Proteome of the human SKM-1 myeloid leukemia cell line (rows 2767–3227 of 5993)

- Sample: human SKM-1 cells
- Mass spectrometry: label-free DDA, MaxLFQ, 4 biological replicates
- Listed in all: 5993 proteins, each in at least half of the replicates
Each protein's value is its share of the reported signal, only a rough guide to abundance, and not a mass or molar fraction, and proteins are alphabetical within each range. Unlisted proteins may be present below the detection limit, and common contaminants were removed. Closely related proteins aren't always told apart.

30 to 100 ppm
gene_name	name
ABI1	Abl interactor 1
ACADSB	Short/branched chain specific acyl-CoA dehydrogenase, mitochondrial
ACBD6	Acyl-CoA-binding domain-containing protein 6
ACTR8	Actin-related protein 8
ADD2	Beta-adducin
ADD3	Gamma-adducin
ADISSP	Adipose-secreted signaling protein
AGTRAP	Type-1 angiotensin II receptor-associated protein
AKAP8L	A-kinase anchor protein 8-like
ALAS1	5-aminolevulinate synthase, non-specific, mitochondrial
ALDH4A1	Delta-1-pyrroline-5-carboxylate dehydrogenase, mitochondrial
ALDH5A1	Succinate-semialdehyde dehydrogenase, mitochondrial
ALG1	Chitobiosyldiphosphodolichol beta-mannosyltransferase
ALG5	Dolichyl-phosphate beta-glucosyltransferase
ALOX5	Polyunsaturated fatty acid 5-lipoxygenase
ANKRD17	Ankyrin repeat domain-containing protein 17
ANLN	Anillin
AP3M1	AP-3 complex subunit mu-1
AP3S1	AP-3 complex subunit sigma-1
APOE	Apolipoprotein E
ARAP3	Arf-GAP with Rho-GAP domain, ANK repeat and PH domain-containing protein 3
ARFGAP1	ADP-ribosylation factor GTPase-activating protein 1
ARFGEF2	Brefeldin A-inhibited guanine nucleotide-exchange protein 2
ARHGEF7	Rho guanine nucleotide exchange factor 7
ARIH1	E3 ubiquitin-protein ligase ARIH1
ARMC10	Armadillo repeat-containing protein 10
ARSB	Arylsulfatase B
ASCC2	Activating signal cointegrator 1 complex subunit 2
ASMTL	Probable bifunctional dTTP/UTP pyrophosphatase/methyltransferase protein
ASPH	Aspartyl/asparaginyl beta-hydroxylase
ATP6AP2	Renin receptor
AURKB	Aurora kinase B
BABAM2	BRISC and BRCA1-A complex member 2
BAG1	BAG family molecular chaperone regulator 1
BAIAP2	BAR/IMD domain-containing adapter protein 2
BAX	Apoptosis regulator BAX
BCAT2	Branched-chain-amino-acid aminotransferase, mitochondrial
BDH1	D-beta-hydroxybutyrate dehydrogenase, mitochondrial
BMI1	Polycomb complex protein BMI-1
BNIP1	Vesicle transport protein SEC20
BPNT2	Golgi-resident adenosine 3',5'-bisphosphate 3'-phosphatase
BUD31	Protein BUD31 homolog
C11orf68	UPF0696 protein C11orf68
C19orf25	UPF0449 protein C19orf25
C19orf53	Leydig cell tumor 10 kDa protein homolog
C1orf50	Uncharacterized protein C1orf50
CAMK2G	Calcium/calmodulin-dependent protein kinase type II subunit gamma
CAMSAP1	Calmodulin-regulated spectrin-associated protein 1
CASP1	Caspase-1
CASP7	Caspase-7
CCDC137	Coiled-coil domain-containing protein 137
CCDC43	Coiled-coil domain-containing protein 43
CCDC50	Coiled-coil domain-containing protein 50
CCDC51	Mitochondrial potassium channel
CCDC93	Coiled-coil domain-containing protein 93
CD46	Membrane cofactor protein
CD74	HLA class II histocompatibility antigen gamma chain
CDK2	Cyclin-dependent kinase 2
CDK5	Cyclin-dependent kinase 5
CDK6	Cyclin-dependent kinase 6
CEP350	Centrosome-associated protein 350
CHAF1A	Chromatin assembly factor 1 subunit A
CHAF1B	Chromatin assembly factor 1 subunit B
CHD7	Chromodomain-helicase-DNA-binding protein 7
CHID1	Chitinase domain-containing protein 1
CHLSN	Protein cholesin
CHMP7	Charged multivesicular body protein 7
CHTF18	Chromosome transmission fidelity protein 18 homolog
CIAO2B	Cytosolic iron-sulfur assembly component 2B
CIAO3	Cytosolic iron-sulfur assembly component 3
CKAP2	Cytoskeleton-associated protein 2
CKMT1A	Creatine kinase U-type, mitochondrial
CLCC1	Chloride channel CLIC-like protein 1
CMPK2	UMP-CMP kinase 2, mitochondrial
COA4	Cytochrome c oxidase assembly factor 4 homolog, mitochondrial
COA6	Cytochrome c oxidase assembly factor 6 homolog
COA7	Cytochrome c oxidase assembly factor 7
COMMD4	COMM domain-containing protein 4
COMMD5	COMM domain-containing protein 5
COMMD8	COMM domain-containing protein 8
COPS8	COP9 signalosome complex subunit 8
COPZ1	Coatomer subunit zeta-1
COQ5	2-methoxy-6-polyprenyl-1,4-benzoquinol methylase, mitochondrial
COQ9	Ubiquinone biosynthesis protein COQ9, mitochondrial
COX6A1	Cytochrome c oxidase subunit 6A1, mitochondrial
COX7A2	Cytochrome c oxidase subunit 7A2, mitochondrial
CPVL	Probable serine carboxypeptidase CPVL
CREBBP	CREB-binding protein
CROCC	Rootletin
CRTAP	Cartilage-associated protein
CST3	Cystatin-C
CTDP1	RNA polymerase II subunit A C-terminal domain phosphatase
CTDSPL2	CTD small phosphatase-like protein 2
CUTC	Copper homeostasis protein cutC homolog
CUX1	Homeobox protein cut-like 1
CXorf38	Uncharacterized protein CXorf38
CXXC1	CXXC-type zinc finger protein 1
CYP2S1	Cytochrome P450 2S1
CYP51A1	Lanosterol 14-alpha demethylase
DCTD	Deoxycytidylate deaminase
DDX31	ATP-dependent DNA helicase DDX31
DDX59	Probable ATP-dependent RNA helicase DDX59
DERL1	Derlin-1
DHCR7	7-dehydrocholesterol reductase
DHPS	Deoxyhypusine synthase
DHRS7	Dehydrogenase/reductase SDR family member 7
DHX37	Probable ATP-dependent RNA helicase DHX37
DLG1	Disks large homolog 1
DNAJC19	Mitochondrial import inner membrane translocase subunit TIM14
DOCK7	Dedicator of cytokinesis protein 7
DPAGT1	UDP-N-acetylglucosamine--dolichyl-phosphate N-acetylglucosaminephosphotransferase
DUSP12	Dual specificity protein phosphatase 12
DUSP3	Dual specificity protein phosphatase 3
DYNLRB1	Dynein light chain roadblock-type 1
ECI2	Enoyl-CoA delta isomerase 2
EEF1A2	Elongation factor 1-alpha 2
EGLN1	Egl nine homolog 1
EIF1AD	Probable RNA-binding protein EIF1AD
EIF2B5	Translation initiation factor eIF2B subunit epsilon
ELF1	ETS-related transcription factor Elf-1
ELMO2	Engulfment and cell motility protein 2
EMC7	Endoplasmic reticulum membrane protein complex subunit 7
EMC8	ER membrane protein complex subunit 8
ENY2	Transcription and mRNA export factor ENY2
ERBIN	Erbin
ERMP1	Endoplasmic reticulum metallopeptidase 1
ESF1	ESF1 homolog
ETFDH	Electron transfer flavoprotein-ubiquinone oxidoreductase, mitochondrial
ETV6	Transcription factor ETV6
EXOC1	Exocyst complex component 1
EXOSC2	Exosome complex component RRP4
EXOSC3	Exosome complex component RRP40
FADS2	Acyl-CoA 6-desaturase
FAHD1	Oxaloacetate tautomerase FAHD1, mitochondrial
FAHD2A	Oxaloacetate tautomerase FAHD2A, mitochondrial
FAM91A1	Protein FAM91A1
FASTKD2	FAST kinase domain-containing protein 2, mitochondrial
FBN2	Fibrillin-2
FCN1	Ficolin-1
FGD3	FYVE, RhoGEF and PH domain-containing protein 3
FHL3	Four and a half LIM domains protein 3
FIS1	Mitochondrial fission 1 protein
FKBP15	FK506-binding protein 15
FTH1	Ferritin heavy chain
GALNT1	Polypeptide N-acetylgalactosaminyltransferase 1
GATM	Glycine amidinotransferase, mitochondrial
GGA1	ADP-ribosylation factor-binding protein GGA1
GGA2	ADP-ribosylation factor-binding protein GGA2
GGA3	ADP-ribosylation factor-binding protein GGA3
GLIPR2	Golgi-associated plant pathogenesis-related protein 1
GLMN	Glomulin
GNPDA1	Glucosamine-6-phosphate deaminase 1
GNS	N-acetylglucosamine-6-sulfatase
GOLM1	Golgi membrane protein 1
GOSR1	Golgi SNAP receptor complex member 1
GPX4	Phospholipid hydroperoxide glutathione peroxidase GPX4
GTF3C3	General transcription factor 3C polypeptide 3
GTPBP10	GTP-binding protein 10
HARS2	Histidine--tRNA ligase, mitochondrial
HAX1	HCLS1-associated protein X-1
HEATR5B	HEAT repeat-containing protein 5B
HEBP1	Heme-binding protein 1
HLTF	Helicase-like transcription factor
HMMR	Hyaluronan mediated motility receptor
HOOK3	Protein Hook homolog 3
HPF1	Histone PARylation factor 1
HSBP1	Heat shock factor-binding protein 1
IGBP1	Immunoglobulin-binding protein 1
IGF2BP3	Insulin-like growth factor 2 mRNA-binding protein 3
INTS5	Integrator complex subunit 5
INTS7	Integrator complex subunit 7
IST1	IST1 homolog
ISY1	Pre-mRNA-splicing factor ISY1 homolog
ITCH	E3 ubiquitin-protein ligase Itchy homolog
ITGA6	Integrin alpha-6
IVNS1ABP	Influenza virus NS1A-binding protein
KCTD12	BTB/POZ domain-containing protein KCTD12
KDM2A	Lysine-specific demethylase 2A
KIFBP	KIF-binding protein
KMT2C	Histone-lysine N-methyltransferase 2C
KRR1	KRR1 small subunit processome component homolog
LACTB	Serine beta-lactamase-like protein LACTB, mitochondrial
LANCL1	Glutathione S-transferase LANCL1
LCLAT1	Lysocardiolipin acyltransferase 1
LEMD2	LEM domain-containing protein 2
LIMD2	LIM domain-containing protein 2
LNPK	Endoplasmic reticulum junction formation protein lunapark
LRCH3	DISP complex protein LRCH3
LRRC58	Leucine-rich repeat-containing protein 58
LSG1	Large subunit GTPase 1 homolog
LSS	Lanosterol synthase
LUC7L	Putative RNA-binding protein Luc7-like 1
MAGED2	Melanoma-associated antigen D2
MAIP1	m-AAA protease-interacting protein 1, mitochondrial
MAK16	Protein MAK16 homolog
MAP3K7	Mitogen-activated protein kinase kinase kinase 7
MAZ	Myc-associated zinc finger protein
MBD3	Methyl-CpG-binding domain protein 3
MBLAC2	Acyl-coenzyme A thioesterase MBLAC2
MBOAT7	Membrane-bound acylglycerophosphatidylinositol O-acyltransferase MBOAT7
MCCC1	Methylcrotonoyl-CoA carboxylase subunit alpha, mitochondrial
MCEMP1	Mast cell-expressed membrane protein 1
MCRIP1	Mapk-regulated corepressor-interacting protein 1
MED1	Mediator of RNA polymerase II transcription subunit 1
METTL3	N(6)-adenosine-methyltransferase catalytic subunit METTL3
MFF	Mitochondrial fission factor
MICAL1	[F-actin]-monooxygenase MICAL1
MRPL24	Large ribosomal subunit protein uL24m
MRPL30	Large ribosomal subunit protein uL30m
MRPL41	Large ribosomal subunit protein mL41
MRPL42	Large ribosomal subunit protein mL42
MRPL48	Large ribosomal subunit protein mL48
MRPS15	Small ribosomal subunit protein uS15m
MRPS26	Small ribosomal subunit protein mS26
MRPS28	Small ribosomal subunit protein bS1m
MTA1	Metastasis-associated protein MTA1
MTM1	Myotubularin
MTPAP	Poly(A) RNA polymerase, mitochondrial
NAA25	N-alpha-acetyltransferase 25, NatB auxiliary subunit
NADSYN1	Glutamine-dependent NAD(+) synthetase
NAGK	N-acetyl-D-glucosamine kinase
NBAS	NBAS subunit of NRZ tethering complex
NBN	Nibrin
NCAM1	Neural cell adhesion molecule 1
NDRG1	Protein NDRG1
NDUFA2	NADH dehydrogenase [ubiquinone] 1 alpha subcomplex subunit 2
NDUFA7	NADH dehydrogenase [ubiquinone] 1 alpha subcomplex subunit 7
NDUFAF1	Complex I intermediate-associated protein 30, mitochondrial
NDUFAF7	Protein arginine methyltransferase NDUFAF7, mitochondrial
NDUFB5	NADH dehydrogenase [ubiquinone] 1 beta subcomplex subunit 5, mitochondrial
NDUFB7	NADH dehydrogenase [ubiquinone] 1 beta subcomplex subunit 7
NDUFS5	NADH dehydrogenase [ubiquinone] iron-sulfur protein 5
NEDD8	NEDD8 ubiquitin like modifier
NENF	Neudesin
NFS1	Cysteine desulfurase
NGDN	Neuroguidin
NHLRC2	NHL repeat-containing protein 2
NIP7	60S ribosome subunit biogenesis protein NIP7 homolog
NIPSNAP3A	Protein NipSnap homolog 3A
NIT1	Deaminated glutathione amidase
NLE1	Notchless protein homolog 1
NLRC3	NLR family CARD domain-containing protein 3
NMI	N-myc-interactor
NOL7	U3 small nucleolar RNA-associated protein NOL7
NOL9	Polynucleotide 5'-hydroxyl-kinase NOL9
NSA2	Ribosome biogenesis protein NSA2 homolog
NSD2	Histone-lysine N-methyltransferase NSD2
NUBP1	Cytosolic Fe-S cluster assembly factor NUBP1
NUDCD2	NudC domain-containing protein 2
NUDT9	ADP-ribose pyrophosphatase, mitochondrial
NUF2	Kinetochore protein Nuf2
OGA	Protein O-GlcNAcase
ORC3	Origin recognition complex subunit 3
OSBPL5	Oxysterol-binding protein-related protein 5
OSGEP	tRNA N6-adenosine threonylcarbamoyltransferase
OXR1	Oxidation resistance protein 1
PARP10	Protein mono-ADP-ribosyltransferase PARP10
PCNT	Pericentrin
PEA15	Astrocytic phosphoprotein PEA-15
PGGT1B	Geranylgeranyl transferase type-1 subunit beta
PGM3	Phosphoacetylglucosamine mutase
PHKA1	Phosphorylase b kinase regulatory subunit alpha, skeletal muscle isoform
PIEZO1	Piezo-type mechanosensitive ion channel component 1
PIK3AP1	Phosphoinositide 3-kinase adapter protein 1
PIN4	Peptidyl-prolyl cis-trans isomerase NIMA-interacting 4
PIP4K2A	Phosphatidylinositol 5-phosphate 4-kinase type-2 alpha
PITHD1	PITH domain-containing protein 1
PLCB3	1-phosphatidylinositol 4,5-bisphosphate phosphodiesterase beta-3
PNO1	RNA-binding protein PNO1
PODXL	Podocalyxin
PPM1B	Protein phosphatase 1B
PPP4C	Serine/threonine-protein phosphatase 4 catalytic subunit
PPP4R1	Serine/threonine-protein phosphatase 4 regulatory subunit 1
PPP6R2	Serine/threonine-protein phosphatase 6 regulatory subunit 2
PPWD1	Peptidylprolyl isomerase domain and WD repeat-containing protein 1
PRCC	Proline-rich protein PRCC
PRKAA1	5'-AMP-activated protein kinase catalytic subunit alpha-1
PRKACB	cAMP-dependent protein kinase catalytic subunit beta
PRP4K	Serine/threonine-protein kinase PRP4 homolog
PRPSAP1	Phosphoribosyl pyrophosphate synthase-associated protein 1
PSMG2	Proteasome assembly chaperone 2
PSPH	Phosphoserine phosphatase
PSTPIP1	Proline-serine-threonine phosphatase-interacting protein 1
PTBP3	Polypyrimidine tract-binding protein 3
PTCD1	Pentatricopeptide repeat-containing protein 1, mitochondrial
PTGS1	Prostaglandin G/H synthase 1
PTP4A2	Protein tyrosine phosphatase type IVA 2
PTPN2	Tyrosine-protein phosphatase non-receptor type 2
PTPN23	Tyrosine-protein phosphatase non-receptor type 23
PTRH2	Peptidyl-tRNA hydrolase 2, mitochondrial
PUM2	Pumilio homolog 2
QNG1	Queuosine 5'-phosphate N-glycosylase/hydrolase
RAB11B	Ras-related protein Rab-11B
RABEP1	Rab GTPase-binding effector protein 1
RABL3	Rab-like protein 3
RAF1	RAF proto-oncogene serine/threonine-protein kinase
RAP2B	Ras-related protein Rap-2b
RBBP5	Retinoblastoma-binding protein 5
RBM42	RNA-binding protein 42
RBPJ	Recombining binding protein suppressor of hairless
REEP5	Receptor expression-enhancing protein 5
RFT1	Man(5)GlcNAc(2)-PP-dolichol translocation protein RFT1
RGS19	Regulator of G-protein signaling 19
RHEB	GTP-binding protein Rheb
RIC8A	Chaperone Ric-8A
RIOX2	Ribosomal oxygenase 2
RMDN1	Regulator of microtubule dynamics protein 1
RNASEH2C	Ribonuclease H2 subunit C
RNASEL	2-5A-dependent ribonuclease
RNF126	E3 ubiquitin-protein ligase RNF126
RNF181	E3 ubiquitin-protein ligase RNF181
RNF2	E3 ubiquitin-protein ligase RING2
RNF214	RING finger protein 214
RPAP1	RNA polymerase II-associated protein 1
RPRD1A	Regulation of nuclear pre-mRNA domain-containing protein 1A
RPS4Y1	Small ribosomal subunit protein eS4, Y isoform 1
RSBN1L	Lysine-specific demethylase RSBN1L
RTCA	RNA 3'-terminal phosphate cyclase
RTF2	Replication termination factor 2
SAAL1	Protein SAAL1
SCAF11	Protein SCAF11
SCLY	Selenocysteine lyase
SCO2	Protein SCO2 homolog, mitochondrial
SEC11C	Signal peptidase complex catalytic subunit SEC11C
SELENOH	Selenoprotein H
SEPHS1	Selenide, water dikinase 1
SEPTIN8	Septin-8
SH3GL1	Endophilin-A2
SHCBP1	SHC SH2 domain-binding protein 1
SHOC2	Leucine-rich repeat protein SHOC-2
SIGMAR1	Sigma non-opioid intracellular receptor 1
SLC1A4	Neutral amino acid transporter A
SLC25A19	Mitochondrial thiamine pyrophosphate carrier
SLC25A20	Mitochondrial carnitine/acylcarnitine carrier protein
SLC25A22	Mitochondrial glutamate carrier 1
SLFN11	Schlafen family member 11
SMAP1	Stromal membrane-associated protein 1
SMC5	Structural maintenance of chromosomes protein 5
SMYD5	Protein-lysine N-trimethyltransferase SMYD5
SNAPIN	SNARE-associated protein Snapin
SNF8	Vacuolar-sorting protein SNF8
SNX12	Sorting nexin-12
SNX9	Sorting nexin-9
SPARC	SPARC
SPC25	Kinetochore protein Spc25
SPEN	Msx2-interacting protein
SPINT1	Kunitz-type protease inhibitor 1
SREK1	Splicing regulatory glutamine/lysine-rich protein 1
SSU72	RNA polymerase II subunit A C-terminal domain phosphatase SSU72
STK24	Serine/threonine-protein kinase 24
SUMF2	Inactive C-alpha-formylglycine-generating enzyme 2
SYNGR1	Synaptogyrin-1
SYPL1	Synaptophysin-like protein 1
TAB1	TGF-beta-activated kinase 1 and MAP3K7-binding protein 1
TACO1	Translational activator of cytochrome c oxidase 1
TAP1	Antigen peptide transporter 1
TAX1BP1	Tax1-binding protein 1
TBC1D15	TBC1 domain family member 15
TESC	Calcineurin B homologous protein 3
TEX264	Testis-expressed protein 264
THOC6	THO complex subunit 6
THOC7	THO complex subunit 7
TIMM21	Mitochondrial import inner membrane translocase subunit Tim21
TIMM8A	Mitochondrial import inner membrane translocase subunit Tim8 A
TLE3	Transducin-like enhancer protein 3
TMED5	Transmembrane emp24 domain-containing protein 5
TMED7/TICAM2	Transmembrane emp24 domain-containing protein 7
TMEM126A	Transmembrane protein 126A
TMEM30A	Cell cycle control protein 50A
TNFAIP2	Tumor necrosis factor alpha-induced protein 2
TNPO2	Transportin-2
TOLLIP	Toll-interacting protein
TOR3A	Torsin-3A
TP53BP1	TP53-binding protein 1
TP53RK	EKC/KEOPS complex subunit TP53RK
TPMT	Thiopurine S-methyltransferase
TRAPPC11	Trafficking protein particle complex subunit 11
TRIM21	E3 ubiquitin-protein ligase TRIM21
TRIP6	Thyroid receptor-interacting protein 6
TTC27	Tetratricopeptide repeat protein 27
TUBB4A	Tubulin beta-4A chain
UAP1L1	UDP-N-acetylhexosamine pyrophosphorylase-like protein 1
UBE2J1	Ubiquitin-conjugating enzyme E2 J1
UBE2Z	Ubiquitin-conjugating enzyme E2 Z
UBE4A	Ubiquitin conjugation factor E4 A
UBL4A	Ubiquitin-like protein 4A
UBR7	Putative E3 ubiquitin-protein ligase UBR7
UNC93B1	Protein unc-93 homolog B1
UPF2	Regulator of nonsense transcripts 2
USP8	Ubiquitin carboxyl-terminal hydrolase 8
UTP3	Something about silencing protein 10
VAC14	Protein VAC14 homolog
VAMP7	Vesicle-associated membrane protein 7
VKORC1L1	Vitamin K epoxide reductase complex subunit 1-like protein 1
VPS18	Vacuolar protein sorting-associated protein 18 homolog
VPS28	Vacuolar protein sorting-associated protein 28 homolog
VPS33A	Vacuolar protein sorting-associated protein 33A
VPS33B	Vacuolar protein sorting-associated protein 33B
VPS35L	VPS35 endosomal protein-sorting factor-like
WASHC2A	WASH complex subunit 2A
WASHC4	WASH complex subunit 4
WDR44	WD repeat-containing protein 44
WDR55	WD repeat-containing protein 55
WDR74	WD repeat-containing protein 74
WRNIP1	ATPase WRNIP1
WTAP	Pre-mRNA-splicing regulator WTAP
XRCC4	DNA repair protein XRCC4
ZC3H13	Zinc finger CCCH domain-containing protein 13
ZC3H14	Zinc finger CCCH domain-containing protein 14
ZCCHC8	Zinc finger CCHC domain-containing protein 8
ZEB2	Zinc finger E-box-binding homeobox 2
ZFP36L2	mRNA decay activator protein ZFP36L2
ZNF516	Zinc finger protein 516

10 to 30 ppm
gene	protein_name
ABAT	4-aminobutyrate aminotransferase, mitochondrial
ACSL5	Long-chain-fatty-acid--CoA ligase 5
ARFIP1	Arfaptin-1
ARL3	ADP-ribosylation factor-like protein 3
ARPC1A	Actin-related protein 2/3 complex subunit 1A
CBX4	E3 SUMO-protein ligase CBX4
CD151	CD151 antigen
CDC23	Cell division cycle protein 23 homolog
CEBPE	CCAAT/enhancer-binding protein epsilon
CLPTM1L	Lipid scramblase CLPTM1L
COG5	Conserved oligomeric Golgi complex subunit 5
EIPR1	EARP and GARP complex-interacting protein 1
ERCC2	General transcription and DNA repair factor IIH helicase subunit XPD
ERGIC3	Endoplasmic reticulum-Golgi intermediate compartment protein 3
FLYWCH2	FLYWCH family member 2
GDE1	Glycerophosphodiester phosphodiesterase 1
GPAA1	GPI-anchor transamidase component GPAA1
IFT27	Intraflagellar transport protein 27 homolog
IMP4	U3 small nucleolar ribonucleoprotein protein IMP4
IRF2BP1	Interferon regulatory factor 2-binding protein 1
KIAA0930	Uncharacterized protein KIAA0930
KIAA1143	Uncharacterized protein KIAA1143
LYSMD2	LysM and putative peptidoglycan-binding domain-containing protein 2
MCFD2	Multiple coagulation factor deficiency protein 2
MRPL23	Large ribosomal subunit protein uL23m
MSH3	DNA mismatch repair protein Msh3
MVD	Diphosphomevalonate decarboxylase
NDC1	Nucleoporin NDC1
NDUFAF3	NADH dehydrogenase [ubiquinone] 1 alpha subcomplex assembly factor 3
OSTC	Oligosaccharyltransferase complex subunit OSTC
PI4KB	Phosphatidylinositol 4-kinase beta
PON2	Paraoxonase
PPIL2	RING-type E3 ubiquitin-protein ligase PPIL2
PPP4R3B	Serine/threonine-protein phosphatase 4 regulatory subunit 3B
PQBP1	Polyglutamine-binding protein 1
RALGAPA2	Ral GTPase-activating protein subunit alpha-2
RBM19	Probable RNA-binding protein 19
SELPLG	P-selectin glycoprotein ligand 1
SHC1	SHC-transforming protein 1
SMIM11	Small integral membrane protein 11
STK11IP	Serine/threonine-protein kinase 11-interacting protein
TM9SF4	Transmembrane 9 superfamily member 4
TRAPPC5	Trafficking protein particle complex subunit 5
TSC22D4	TSC22 domain family protein 4
USP4	Ubiquitin carboxyl-terminal hydrolase 4
VIPAS39	Spermatogenesis-defective protein 39 homolog
WDR70	WD repeat-containing protein 70
WNK1	Serine/threonine-protein kinase WNK1